Mouse cecum polar metabolites: Western diet versus chow (positive ion mode)

Male C57BL/6J mice ate either standard chow or a high-fat high-sucrose (Western) diet for 30 weeks starting at 8 weeks of age. Cecum was collected at cull and its polar metabolites were quantified by targeted LC-MS/MS in positive ion mode. Differences can arise from host metabolism, from altered gut bacteria, or directly from the diet's composition.

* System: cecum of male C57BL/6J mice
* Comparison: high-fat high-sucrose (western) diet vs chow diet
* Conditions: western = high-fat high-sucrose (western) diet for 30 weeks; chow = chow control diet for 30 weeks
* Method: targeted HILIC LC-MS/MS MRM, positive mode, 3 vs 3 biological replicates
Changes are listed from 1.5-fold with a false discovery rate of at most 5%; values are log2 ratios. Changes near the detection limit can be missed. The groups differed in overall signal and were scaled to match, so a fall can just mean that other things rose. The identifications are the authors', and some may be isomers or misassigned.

Of 88 compounds tested, 8 were higher and 5 lower in “western” than in “chow”.

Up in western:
* Riboflavin [+1.6, q=0.01]
* Phenylalanine [+1.3, q=0.02]
* Isoleucine [+1.2, q=0.02]
* Thiamine [+1.1, q=0.02]
* Leucine or Isoleucine [+1.1, q=0.03]
* Methionine [+1.0, q=0.03]
* Serotonin [+0.9, q=0.04]
* Citrulline [+0.9, q=0.04]

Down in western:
* Adenosine [-1.8, q=0.01]
* Indole-3-propionic acid [-1.7, q=0.03]
* Deoxycytidine [-1.5, q=0.03]
* beta-Alanine [-0.8, q=0.03]
* Cysteamine [-0.8, q=0.04]

Riboflavin, thiamine and essential amino acids such as phenylalanine, isoleucine and methionine are higher on the Western diet. Indole-3-propionic acid, a tryptophan product made by gut bacteria, falls along with adenosine and deoxycytidine. Chow is a cereal-based diet, so fibre and other components differ besides fat and sucrose.